NDUFA10 NADH dehydrogenase [ubiquinone] 1 alpha subcomplex subunit 10, mitochondrial in Sus scrofa

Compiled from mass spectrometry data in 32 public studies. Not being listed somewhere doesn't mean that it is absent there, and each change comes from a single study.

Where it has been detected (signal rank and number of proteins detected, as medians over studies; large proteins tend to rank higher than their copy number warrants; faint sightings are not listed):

  left atrium: rank 200 of 5200 (1 study)
  right atrium: rank 200 of 5200 (1 study)
  heart left ventricle: rank 160 of 2400 (2 studies)
  right ventricle: rank 260 of 5000 (1 study)
  heart: rank 210 of 2400 (1 study)
  duodenum: rank 310 of 3500 (1 study)
  left ventricle: rank 370 of 5000 (1 study)
  cerebral cortex: rank 370 of 4600 (1 study)
  longissimus dorsi muscle: rank 400 of 5100 (1 study)
  caudate nucleus: rank 420 of 5100 (1 study)
  jejunum: rank 370 of 3500 (1 study)
  sperm: rank 280 of 1800 (1 study)
  sperm: rank 300 of 1700 (1 study)
  skeletal muscle: rank 320 of 1900 (2 studies, 270 to 380)
  anterior pituitary cells: rank 590 of 6400 (1 study)
  cecum: rank 440 of 3500 (1 study)
  proximal colon: rank 470 of 3500 (1 study)
  stomach pylorus: rank 450 of 3000 (1 study)
  kidney: rank 550 of 3300 (1 study)
  distal colon: rank 550 of 3200 (1 study)
  ileum: rank 680 of 3300 (1 study)
  granulosa cells: rank 850 of 3700 (2 studies, 830 to 870)
  stomach fundus: rank 680 of 2400 (1 study)
  endometrium: rank 1000 of 5100 (1 study)
  liver: rank 890 of 3700 (2 studies, 660 to 1100)
  pancreatic ductal organoids: rank 1400 of 8300 (1 study)
  pancreas: rank 1300 of 6500 (2 studies, 1100 to 1500)
  glomerulus: rank 600 of 1400 (1 study)
  peripheral blood mononuclear cells: rank 1200 of 2800 (1 study)
  lung: rank 1500 of 4600 (1 study)
  jejunum: rank 850 of 1300 (1 study)
  IPEC-J2 cells (Sus scrofa with Salmonella enterica): rank 1100 of 2100 (1 study)
  fermented sausage (Sus scrofa with Lactococcus lactis): rank 1200 of 1900 (1 study)
  artery: rank 1300 of 2100 (1 study)
  lung: rank 1800 of 4200 (2 studies, 1200 to 2500)
  breast: rank 1300 of 2200 (1 study)
  lung lower lobe: rank 1700 of 3200 (1 study)
  airway leukocytes: rank 1500 of 2400 (1 study)
  lung upper lobe: rank 1700 of 2900 (1 study)

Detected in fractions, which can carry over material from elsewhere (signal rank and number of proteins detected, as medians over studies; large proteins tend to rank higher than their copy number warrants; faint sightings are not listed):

  liver, microsomes: rank 510 of 1800 (1 study)

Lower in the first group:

  backfat of Ningxiang barrow pigs; 360 days vs 60 days of age: 1.5× (n=3)
  skeletal muscle (tibialis cranialis) of 3.5-month-old pigs; Duchenne muscular dystrophy model (DMD exon 52 deletion) vs wild type: 2.5× (n=3)